Oocyte-expressed protein homolog (OOEP), Homo sapiens [A6NGQ2]

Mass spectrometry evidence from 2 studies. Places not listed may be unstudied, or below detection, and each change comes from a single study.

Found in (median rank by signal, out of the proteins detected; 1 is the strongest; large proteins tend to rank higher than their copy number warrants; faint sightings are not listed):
* 2-cell embryo  #7 of 6100 (1 study)
* blastocyst  #7 of 5800 (1 study)
* germinal vesicle oocytes  #8 of 6000 (1 study)
* oocytes  #130 of 1900 (1 study)